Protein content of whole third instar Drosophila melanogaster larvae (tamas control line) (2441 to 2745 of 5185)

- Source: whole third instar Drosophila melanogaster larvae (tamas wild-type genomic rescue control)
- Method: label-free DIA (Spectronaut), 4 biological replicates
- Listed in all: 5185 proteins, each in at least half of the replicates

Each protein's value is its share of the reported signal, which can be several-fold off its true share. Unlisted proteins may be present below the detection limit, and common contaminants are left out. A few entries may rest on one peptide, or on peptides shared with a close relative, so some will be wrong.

2441. Cyp4d8, Cytochrome P450 4d8 [Q9VS79]  25 ppm
2442. Stim, Stromal interaction molecule homolog [P83094]  25 ppm
2443. Kap-alpha1, Importin subunit alpha [O76521]  25 ppm
2444. Eps-15, Epidermal growth factor receptor pathway substrate clone 15, isoform B [Q8MMD2]  25 ppm
2445. Dlc90F, Dynein light chain Tctex-type [Q94524]  25 ppm
2446. DIGF-1, Uncharacterized protein, isoform A [Q9VZ37]  25 ppm
2447. Dmel\CG12159, Uncharacterized protein, isoform A [A1Z765]  25 ppm
2448. Pen, Importin subunit alpha [P52295]  25 ppm
2449. Dpck, Dephospho-CoA kinase domain-containing protein [Q9VI57]  25 ppm
2450. pelo, Protein pelota [P48612]  25 ppm
2451. GAA1, Glycosylphosphatidylinositol anchor attachment 1 [Q9W464]  25 ppm
2452. Ufd1, Ubiquitin fusion degradation protein 1 homolog [Q9VTF9]  25 ppm
2453. Dmel\CG5567, FI11325p [Q9VVL5]  25 ppm
2454. Art3, type I protein arginine methyltransferase [Q9VFB3]  25 ppm
2455. Daao2, D-amino acid oxidase 2, isoform B [M9NDG8]  25 ppm
2456. Caper, Caper, isoform A [Q9VM49]  25 ppm
2457. mRpS18C, GEO10172p1 [Q9VA81]  25 ppm
2458. anon-WO0242455.53, Uncharacterized protein, isoform D [A1Z7S4]  25 ppm
2459. Alg1, ALG1, chitobiosyldiphosphodolichol beta-mannosyltransferase [Q9VEE9]  25 ppm
2460. GstT3, glutathione transferase [E1JJS1]  25 ppm
2461. Dmel\CG14820, Zinc carboxypeptidase A 1 [Q9VRZ3]  24 ppm
2462. Spn42Dc, Serpin 42Dc, isoform A [A1Z6R4]  24 ppm
2463. sut1, LD44652p [Q7KK97]  24 ppm
2464. CAH9, Carbonic anhydrase [Q9VB76]  24 ppm
2465. Ar4, LD24696p [Q7JVH6]  24 ppm
2466. mbf1, Multiprotein bridging factor 1, isoform E [M9PFR6]  24 ppm
2467. SmD1, Probable small nuclear ribonucleoprotein Sm D1 [Q9VU02]  24 ppm
2468. Gmd, GDP-mannose 4,6 dehydratase [Q9VMW9]  24 ppm
2469. RpL32, Large ribosomal subunit protein eL32 [P04359]  24 ppm
2470. Sgt1, CG9617 protein [Q9VHT3]  24 ppm
2471. Hou, Houki [Q9VWS1]  24 ppm
2472. Npc2e, Niemann-Pick type C-2e [Q9VH33]  24 ppm, detected in 2 of 4
2473. Elp6, Elongator complex protein 6 [Q9VFW4]  24 ppm
2474. Dmel\CG4658, RE10231p [Q9VL57]  24 ppm
2475. Polr1B, DNA-directed RNA polymerase I subunit RPA2 [P20028]  24 ppm
2476. hll, Long-chain-fatty-acid--CoA ligase heimdall [Q9V3U0]  24 ppm
2477. Dph5, diphthine methyl ester synthase [Q8IN02]  24 ppm
2478. Enoph, Enolase-phosphatase E1 [Q9VN95]  24 ppm
2479. HBS1, Protein HBS1 [Q9W074]  24 ppm
2480. Jasper, JIL-1 anchoring and stabilizing protein, isoform A [Q9VAA9]  24 ppm
2481. Sf3b1, Splicing factor 3B subunit 1 [Q9VPR5]  24 ppm
2482. Rrp40, Exosome complex component RRP40 [Q8IPX7]  24 ppm
2483. Glg1, Golgi complex-localized glycoprotein 1, isoform A [Q9VP27]  24 ppm
2484. exu, Maternal protein exuperantia [P28750]  24 ppm
2485. Pbgs, Delta-aminolevulinic acid dehydratase [Q9VTV9]  24 ppm
2486. CG17633, Zinc carboxypeptidase A 1 [Q9VL86]  24 ppm
2487. l(2)SH0834, FI06463p [Q9VKZ9]  24 ppm
2488. Dmel\CG42834, GEO02652p1 [A0A0B4JDG0]  24 ppm
2489. RnpS1, LD23870p [Q9VHC0]  24 ppm
2490. Pdp, GM14286p [Q9W3Q1]  24 ppm
2491. mEFG1, Elongation factor G, mitochondrial [Q9VM33]  24 ppm
2492. Fam114A, FI01459p [Q9VF39]  24 ppm
2493. hfp, Poly(U)-binding-splicing factor hfp [Q8T6B9]  24 ppm
2494. Dhdds, Alkyl transferase [Q9W3M6]  24 ppm
2495. wrd, Serine/threonine protein phosphatase 2A regulatory subunit [A0A0B4KHB9]  24 ppm
2496. Pngl, Peptide-N(4)-(N-acetyl-beta-glucosaminyl)asparagine amidase [Q7KRR5]  24 ppm
2497. 10737, Uncharacterized protein, isoform O [B7YZL1]  24 ppm
2498. Dmel\CG2972, RNA-binding protein NOB1 [Q9W2Y4]  24 ppm
2499. Dmel\CG9281, ATP-binding cassette sub-family F member 2 [Q9VXR5]  24 ppm
2500. sn, Protein singed [Q24524]  24 ppm
2501. ine, Sodium- and chloride-dependent GABA transporter ine [Q9VR07]  24 ppm
2502. Cpsf5, Cleavage and polyadenylation specificity factor subunit 5 [Q0E8G6]  24 ppm
2503. trsn, Translin [Q7JVK6]  24 ppm
2504. Srrm234, Serine-arginine repetitive matrix 2/3/4, isoform F [A8JNI2]  24 ppm
2505. Dmel\CG34026, GEO11136p1 [Q2PE22]  24 ppm
2506. Ns4, Guanine nucleotide-binding protein-like 1 [Q9VIJ9]  24 ppm
2507. Nepl13, Neprilysin-like 13 [Q9VCU3]  24 ppm
2508. Dmel\CG43326, Uncharacterized protein, isoform A [A0A0B4K870]  24 ppm
2509. hdly, Hadley, isoform B [A8JR58]  24 ppm
2510. Irk2, Inwardly rectifying potassium channel 2, isoform B [Q8IMY7]  24 ppm
2511. nec, GH10112p [Q7JWX3]  24 ppm
2512. Rdh1, NADP-retinol dehydrogenase [A1Z729]  24 ppm
2513. Dmel\CG12224, NADP-dependent oxidoreductase domain-containing protein [Q9VGF2]  24 ppm
2514. Gp150, Gp150, isoform E [A0A0B4LGB0]  24 ppm
2515. Dmel\CG13068, IP20362p [Q9VV10]  24 ppm
2516. Kif3C, Kinesin-like protein [Q9V4A1]  23 ppm
2517. anon-EST:Posey268, Uncharacterized protein, isoform C [A0A0B4LFP2]  23 ppm
2518. AMPKalpha, non-specific serine/threonine protein kinase [O18645]  23 ppm
2519. Dmel\CG30392, Uncharacterized protein, isoform A [Q8MLW4]  23 ppm
2520. EloC, Elongin-C [Q7JWD6]  23 ppm
2521. AttA/AttB, Attacin-A [P45884]  23 ppm
2522. Ifrd1, Interferon-related developmental regulator 1 [Q9VQI5]  23 ppm
2523. Dmel\CG4186, Coiled-coil-helix-coiled-coil-helix domain-containing protein 7 [Q9VPC2]  23 ppm
2524. Hrs, Hepatocyte growth factor-regulated tyrosine kinase substrate [Q960X8]  23 ppm
2525. Dmel\CG7214, HL02931p [Q9VLY1]  23 ppm
2526. Adgf-D, Adenosine deaminase [Q9VFS1]  23 ppm
2527. Ntmt, Alpha N-terminal protein methyltransferase 1 [Q6NN40]  23 ppm
2528. Gbp1, GEO12066p1 [A1ZAQ9]  23 ppm
2529. Yif1, Protein YIF1 [Q8IMR3]  23 ppm
2530. trio, Trio, isoform A [Q7KVD1]  23 ppm
2531. Ist1, IST1 homolog [M9PEC1]  23 ppm
2532. Nup154, Nuclear pore complex protein Nup154 [Q9V463]  23 ppm
2533. Nep7, Neprilysin 7 [Q9VAY0]  23 ppm
2534. Marf, Transmembrane GTPase Marf [Q7YU24]  23 ppm
2535. RnrL, Ribonucleoside-diphosphate reductase large subunit [P48591]  23 ppm
2536. Dmel\CG5290, FI02004p [Q9VVM8]  23 ppm
2537. sgl, UDP-glucose 6-dehydrogenase [O02373]  23 ppm
2538. Dmel\CG10621, FI01821p [Q9VJ32]  23 ppm
2539. Tbcb, Tubulin-binding cofactor B [A1ZBM2]  23 ppm
2540. Dmel\CG6878, Reactive oxygen species modulator 1 [Q9VUM2]  23 ppm
2541. Pp1alpha-96A, Serine/threonine-protein phosphatase alpha-1 isoform [P48461]  23 ppm
2542. Dmel\CG5787, LD23647p [Q9VK59]  23 ppm
2543. Ptcd3, Small ribosomal subunit protein mS39 [A1Z9A8]  23 ppm
2544. SamDC, S-adenosylmethionine decarboxylase proenzyme [P91931]  23 ppm
2545. Dmel\CG9536, LD47671p [Q9VMD2]  23 ppm
2546. CG7766, Probable phosphorylase b kinase regulatory subunit alpha [Q9W391]  23 ppm
2547. Stt3A, Dolichyl-diphosphooligosaccharide--protein glycosyltransferase subunit STT3A [Q9VRE0]  23 ppm
2548. O-fut1, GDP-fucose protein O-fucosyltransferase 1 [Q9V6X7]  23 ppm
2549. SP1173, FI19426p1 [Q0E8H7]  23 ppm
2550. Pal1, peptidylamidoglycolate lyase [A0A0B4LF14]  23 ppm
2551. Mesh1, Guanosine-3',5'-bis(diphosphate) 3'-pyrophosphohydrolase MESH1 [Q9VAM9]  23 ppm
2552. Listericin, FI09243p [A1Z8G7]  23 ppm
2553. Dmel\CG10514, LP23833p [Q9VBT6]  23 ppm
2554. Dmel\CG3534, Xylulose kinase [Q9VEQ0]  23 ppm
2555. Cht7, Chitinase 7 [Q9VZV2]  23 ppm
2556. Dmel\CG5854, LD23561p [Q9VCF8]  23 ppm
2557. abs, ATP-dependent RNA helicase abstrakt [Q9V3C0]  23 ppm
2558. l(2)37Bb, FAD-dependent oxidoreductase domain-containing protein 1 homolog [Q9VJ10]  23 ppm
2559. Dmel\CG2246, Uncharacterized protein, isoform J [A0A0B4JD23]  23 ppm
2560. Dmel\CG31195, MIP05539p [Q8IN49]  23 ppm
2561. mino, MIP21506p [Q8IMM8]  23 ppm
2562. dHYPK, GEO07882p1 [Q9VFN9]  23 ppm
2563. Mcm6, DNA replication licensing factor Mcm6 [Q9V461]  23 ppm
2564. Ide, Insulin-degrading enzyme [P22817]  23 ppm
2565. Aladin, Aladin [Q9W351]  23 ppm
2566. Nepl18, Neprilysin-like 18 [Q9VAS2]  23 ppm
2567. Ge-1, Enhancer of mRNA-decapping protein 4 homolog [Q9VKK1]  23 ppm
2568. Alg9, Alpha-1,2-mannosyltransferase Alg9 [Q9VBV8]  23 ppm
2569. yki, Transcriptional coactivator yorkie [Q45VV3]  23 ppm
2570. Dmel\CG42371, GH19557p [B7YZZ0]  23 ppm
2571. br, Broad-complex core protein isoforms 1/2/3/4/5 [Q01295]  23 ppm
2572. Dmel\CG12024, Uncharacterized protein, isoform C [M9MRY7]  23 ppm
2573. Dmel\CG31729, Phospholipid-transporting ATPase [Q9VK04]  23 ppm
2574. Arpc1, Actin-related protein 2/3 complex subunit [O97182]  23 ppm
2575. Dmel\CG7453, Uncharacterized protein [Q9VWL3]  23 ppm
2576. Zpr1, Zinc finger protein ZPR1 [Q9W379]  22 ppm
2577. cin, Molybdenum cofactor synthesis protein cinnamon [P39205]  22 ppm
2578. Dmel\CG1486, Pyridoxal-dependent decarboxylase domain-containing protein 1 [Q9VRG8]  22 ppm
2579. Act5C, Actin-5C [P10987]  22 ppm
2580. PGRP-SC2, Peptidoglycan-recognition protein SC2 [Q9V4X2]  22 ppm
2581. parvin, GH23568p [Q9VWD0]  22 ppm
2582. Mec2, Mec2 [Q9VWL0]  22 ppm
2583. MAPk-Ak2, MAP kinase-activated protein kinase 2 [P49071]  22 ppm
2584. Jon25Biii, Jonah 25Biii [Q9VMX9]  22 ppm
2585. Coq7, 5-demethoxyubiquinone hydroxylase, mitochondrial [Q9W3W4]  22 ppm
2586. Dmel\CG9372, Phenoloxidase-activating factor 2 [Q9VW19]  22 ppm
2587. Bckdhb, 2-oxoisovalerate dehydrogenase subunit beta, mitochondrial [Q7PLE6]  22 ppm
2588. ck, Myosin-VIIa [Q9V3Z6]  22 ppm
2589. Pex14, Peroxisomal membrane protein PEX14 [Q9VPB8]  22 ppm
2590. 13506, FI23916p1 [Q9W259]  22 ppm
2591. LP05416, CG7916 protein [Q9V3U5]  22 ppm
2592. CG4098-PA, Nudix hydrolase domain-containing protein [Q9VV83]  22 ppm
2593. ImpE2, 20-hydroxyecdysone protein [P29681]  22 ppm
2594. bsk, Stress-activated protein kinase JNK [P92208]  22 ppm
2595. alph, Alphabet, isoform B [Q8IMK7]  22 ppm
2596. Cbp80, Nuclear cap-binding protein subunit 1 [Q7K4N3]  22 ppm
2597. Dmel\CG7582, lysoplasmalogenase [Q9VAJ0]  22 ppm
2598. Dmel\CG8562, FI02848p [Q9VS66]  22 ppm
2599. Alsin2, Putative RNA-binding protein Alsin2 [Q9VVI1]  22 ppm
2600. Dis3, Exosome complex exonuclease RRP44 [Q9VC93]  22 ppm
2601. Dmel\CG14752, MIP13653p [A1Z7G2]  22 ppm
2602. mRpS25, Small ribosomal subunit protein mS25 [Q9VY28]  22 ppm
2603. Dmel\CG31140, Diacylglycerol kinase [A0A0B4K716]  22 ppm
2604. CG2159, GH16843p [Q8I941]  22 ppm
2605. BcDNA:GH11984, Uncharacterized protein, isoform D [A0A1Z1CN86]  22 ppm
2606. ClC-b, Chloride channel protein [Q7JZ25]  22 ppm
2607. Rrp5, rRNA biogenesis protein RRP5 [Q9VC94]  22 ppm
2608. SP103, Peptidase S1 domain-containing protein [Q9VPN8]  22 ppm
2609. vimar, GTPase-GDP dissociation stimulator vimar [A1Z6S7]  22 ppm
2610. Atat, Alpha-tubulin N-acetyltransferase 1 [Q9VSY4]  22 ppm
2611. l(2)k14505, Lethal (2) k14505, isoform A [Q9VID7]  22 ppm
2612. TwdlP, RE17678p [Q9VBE1]  22 ppm
2613. CG12634, Uncharacterized protein, isoform F [M9NF03]  22 ppm
2614. Hmbs, hydroxymethylbilane synthase [Q9W0G4]  22 ppm
2615. Hmt-1, ATP-binding cassette sub-family B member 6 [Q9VF20]  22 ppm
2616. TfIIA-L, Transcription initiation factor IIA subunit 1 [P52654]  22 ppm
2617. Acn, Acinus, isoform A [Q9VJ12]  22 ppm
2618. mbm, Protein mushroom body miniature [Q9VPM5]  22 ppm
2619. PlexA, Plexin A, isoform A [Q9V491]  22 ppm
2620. Lamtor3, Ragulator complex protein LAMTOR3 homolog [Q9VJD2]  22 ppm
2621. Pgant5, Polypeptide N-acetylgalactosaminyltransferase 5 [Q6WV17]  22 ppm
2622. Dmel\CG17996, COX assembly mitochondrial protein [Q9VJJ1]  22 ppm
2623. EndoG, Endonuclease [Q7JXB9]  22 ppm
2624. Moca-cyp, peptidylprolyl isomerase [Q9VAW1]  22 ppm
2625. hrm, Hermes, isoform A [Q7JWI7]  22 ppm
2626. l(2)k09848, LD47540p [Q7K4B2]  22 ppm
2627. SmF, Small nuclear ribonucleoprotein F [Q24297]  22 ppm
2628. Catsup, Protein catecholamines up [Q9V3A4]  22 ppm
2629. CG13926, Protein OPI10 homolog [Q9W0C7]  22 ppm
2630. Dmel\CG7025, Peptidase M14 domain-containing protein [Q9VLZ1]  22 ppm
2631. RPA2, CG9273 protein [Q9VIH1]  22 ppm
2632. Bet1, BET1 homolog [Q9VVX6]  22 ppm
2633. XNP, Transcriptional regulator ATRX homolog [Q9GQN5]  22 ppm
2634. Polr1H, DNA-directed RNA polymerase subunit [Q9VD81]  21 ppm
2635. Naxd, ATP-dependent (S)-NAD(P)H-hydrate dehydratase [Q9VVW8]  21 ppm
2636. Dmel\CG3662, Integral membrane protein 2 [Q9VPT9]  21 ppm
2637. Hayan, Serine protease Hayan [A8JUP7]  21 ppm
2638. GckIII, non-specific serine/threonine protein kinase [Q9VEN3]  21 ppm
2639. Tim23, SD19278p [Q8MRW1]  21 ppm
2640. Gga, Golgi-localized, gamma-adaptin ear containing, ARF binding protein [Q9W329]  21 ppm
2641. Ate1, Arginyl-tRNA--protein transferase 1 [O96539]  21 ppm
2642. mRpL37, Large ribosomal subunit protein mL37 [Q9VGW9]  21 ppm
2643. mRpL54, Large ribosomal subunit protein mL54 [Q9W2M8]  21 ppm
2644. elm, Ethanol sensitive with low memory, isoform A [Q9VNF9]  21 ppm
2645. Dph6, Diphthine--ammonia ligase [Q8MRI4]  21 ppm
2646. CG15743, Putative inositol monophosphatase 3 [Q9VYF2]  21 ppm
2647. Gmer, Probable GDP-L-fucose synthase [Q9W1X8]  21 ppm
2648. mRpS10, Small ribosomal subunit protein uS10m [Q9VFB2]  21 ppm
2649. Dmel\CG12560, IP09231p [Q9VLU3]  21 ppm
2650. Aps, diphosphoinositol-polyphosphate diphosphatase [Q7JVG2]  21 ppm
2651. Dmel\CG7182, LD21269p [Q9VSI1]  21 ppm
2652. mt:ND5, NADH-ubiquinone oxidoreductase chain 5 [P18932]  21 ppm
2653. Dmel\CG8607, Uncharacterized protein [Q9VS44]  21 ppm
2654. Dmel\CG5973, HL01515p [Q9VM11]  21 ppm
2655. Atg7, Ubiquitin-like modifier-activating enzyme ATG7 [Q7JY94]  21 ppm
2656. Dmel\CG10725, Chitin-binding type-2 domain-containing protein [Q8IQJ4]  21 ppm
2657. p115, General vesicular transport factor p115 [Q9W3N6]  21 ppm
2658. lqfR, GH02671p [Q9VD13]  21 ppm
2659. Thor, Eukaryotic translation initiation factor 4E-binding protein [Q9XZ56]  21 ppm
2660. wuho, tRNA (guanine-N(7)-)-methyltransferase non-catalytic subunit wuho [Q9W415]  21 ppm
2661. cindr, CIN85 and CD2AP related, isoform G [A0A0B4KHG1]  21 ppm
2662. Dmel\CG1227, non-specific serine/threonine protein kinase [Q9VI84]  21 ppm
2663. mRpL20, Large ribosomal subunit protein bL20m [Q9VU36]  21 ppm
2664. Dmel\CG1824, Mitochondrial potassium channel ATP-binding subunit [Q9VYL5]  21 ppm
2665. AspRS-m, Aspartyl-tRNA synthetase, mitochondrial, isoform D [M9PDL2]  21 ppm
2666. Hexo1, beta-N-acetylhexosaminidase [Q0E8H9]  21 ppm
2667. CG10038, FAM172 family protein homolog CG10038 [Q95RN0]  21 ppm
2668. Dmel\CG32640, J domain-containing protein [Q8I079]  21 ppm
2669. Dmel\CG17475, Uncharacterized protein, isoform A [Q9VEM8]  21 ppm
2670. POLDIP2, Polymerase (DNA-directed), delta interacting protein 2, isoform B [Q8IPQ6]  21 ppm
2671. Gcat, 2-amino-3-ketobutyrate coenzyme A ligase, mitochondrial [Q9VTN9]  21 ppm
2672. Mmp1, Matrix metalloproteinase 1, isoform E [A0A0B4JCU7]  21 ppm
2673. dokb, RH45712p [Q9VU75]  21 ppm
2674. Gk1, glycerol kinase [Q9W0U0]  21 ppm
2675. cold, UPAR/Ly6 domain-containing protein cold [Q9VPR7]  21 ppm
2676. Nsun2, tRNA (cytosine(34)-C(5))-methyltransferase [Q9W4M9]  21 ppm
2677. Gk2, glycerol kinase [Q9W095]  21 ppm
2678. Dmel\CG15386, Uncharacterized protein [Q9VQ88]  21 ppm
2679. CG15785, Uncharacterized protein, isoform C [M9MS70]  21 ppm
2680. Iswi, Chromatin-remodeling complex ATPase chain Iswi [Q24368]  21 ppm
2681. Dmel\CG15445, LD38858p [Q9VRF3]  21 ppm
2682. Rab39, FI07418p [Q9W3Q0]  21 ppm
2683. mRpS5, Small ribosomal subunit protein uS5m [Q8SYP9]  21 ppm
2684. Pop2, poly(A)-specific ribonuclease [A0A6M3Q6V5]  21 ppm
2685. CG17636-RA, MIP19773p [D5A7L0]  21 ppm
2686. l(2)09851, Glutamate-rich WD repeat-containing protein 1 [Q8SYL1]  21 ppm
2687. Mbs, Protein phosphatase 1 regulatory subunit 12B [A8JNT4]  21 ppm
2688. Vav, Protein vav [Q9NHV9]  21 ppm
2689. Dmel\CG9257, Malectin domain-containing protein [Q9VIG0]  21 ppm
2690. Nup107, Nuclear pore complex protein Nup107 [Q9V466]  21 ppm
2691. Alg2, Alpha-1,3/1,6-mannosyltransferase ALG2 [Q9VZU8]  21 ppm
2692. Cchl, Holocytochrome c-type synthase [Q9VD55]  21 ppm
2693. VGlut2, Sialin [Q7K2N3]  21 ppm
2694. Nup35, Nucleoporin Nup35 [Q9VWS2]  21 ppm
2695. DENR, Density-regulated protein homolog [Q9VX98]  20 ppm
2696. Klp10A, Kinesin-like protein Klp10A [Q960Z0]  20 ppm
2697. CG4968, Ubiquitin thioesterase otubain-like [Q9VL00]  20 ppm
2698. twf, Twinfilin [Q9VFM9]  20 ppm
2699. Dmel\CG32196, gamma-glutamylcyclotransferase [M9PCW9]  20 ppm
2700. ced-6, PTB domain-containing adapter protein ced-6 [Q7JUY7]  20 ppm
2701. mRpL55, Large ribosomal subunit protein mL55 [Q9VE04]  20 ppm
2702. Nak, non-specific serine/threonine protein kinase [Q9VJ30]  20 ppm
2703. pinta, Retinol-binding protein pinta [Q9VD09]  20 ppm
2704. kraken, Probable serine hydrolase [O18391]  20 ppm
2705. Adk3, Adenosine kinase [Q7JWW6]  20 ppm
2706. Pomp, GEO05038p1 [Q9VIJ5]  20 ppm
2707. Kaz-m1, Enhancer of split M1 protein [O97176]  20 ppm
2708. CG7137, Ribosomal RNA-processing protein 8 [Q7K2B0]  20 ppm
2709. Alr, Sulfhydryl oxidase [C0PVB3]  20 ppm
2710. PMP34, Peroxisomal membrane protein 34, isoform A [Q9VZD9]  20 ppm
2711. stv, Starvin, isoform E [A8JNS4]  20 ppm
2712. Mgtor, Nucleoprotein TPR [A1Z8P9]  20 ppm
2713. Nepl3, LD31822p [Q9VMU6]  20 ppm, detected in 3 of 4
2714. Dmel\CG42239, Uncharacterized protein [B7YZJ3]  20 ppm
2715. Dmel\CG6983, Adipose-secreted signaling protein [Q9VSK4]  20 ppm
2716. sha, Shavenoid, isoform C [A0A0B4KEL5]  20 ppm
2717. Dmel\CG1344, Uncharacterized protein, isoform A [A1Z6G6]  20 ppm, detected in 2 of 4
2718. nmd, GH08677p [Q9VL02]  20 ppm
2719. Dmel\CG8541, MIP24391p [Q9VS76]  20 ppm
2720. Dmel\CG7011, Endoplasmic reticulum-Golgi intermediate compartment protein 3 [Q9VUM3]  20 ppm
2721. sals, GH01093p [Q58CJ5]  20 ppm
2722. Dmel\CG12093, AT02196p [Q9VZX8]  20 ppm
2723. mRpL47, Large ribosomal subunit protein uL29m [Q8T3V6]  20 ppm
2724. PPP4R2r, Serine/threonine-protein phosphatase 4 regulatory subunit 2 [Q9W2U4]  20 ppm
2725. CG6724, Ribosome biogenesis protein WDR12 homolog [Q9VKQ3]  20 ppm
2726. qkr58E-2, Quaking related 58E-2, isoform A [Q9W254]  20 ppm
2727. heph, Hephaestus, isoform W [A0A0B4K6P4]  20 ppm
2728. Fis1, Mitochondrial fission 1 protein [B7YZT2]  20 ppm
2729. CG7611, WD repeat-containing protein 26 homolog [Q7K0L4]  20 ppm
2730. wmd, Serine-threonine kinase receptor-associated protein [Q9W1N4]  20 ppm
2731. Dmel\CG17508, RE41154p1 [A1Z6G4]  20 ppm
2732. Prp8, Pre-mRNA-processing-splicing factor 8 [A1Z8U0]  20 ppm
2733. Elmod, LD01482p [Q9VI65]  20 ppm
2734. osa, Trithorax group protein osa [Q8IN94]  20 ppm
2735. Dmel\CG4239, GH25683p [Q9VXG9]  20 ppm
2736. sro, Short-chain dehydrogenase/reductase [Q9VAH3]  20 ppm
2737. Dmel\CG18731, FI06539p [Q9VAI3]  20 ppm
2738. Cpr30F, Cuticular protein 30F [Q8IPD8]  20 ppm
2739. Ns1, Guanine nucleotide-binding protein-like 3 homolog [Q8MT06]  20 ppm
2740. Pdpr, FI22513p1 [Q9W4K8]  20 ppm
2741. Sec6, Exocyst complex component 3 [Q9V8K2]  20 ppm
2742. Dmel\CG2641, FI24305p1 [Q9VI00]  20 ppm
2743. par-6, LD29223p [O97111]  20 ppm
2744. tn, Thin, isoform E [A0A0B4LFW8]  20 ppm
2745. stck, LIM domain-containing protein [Q8INQ9]  20 ppm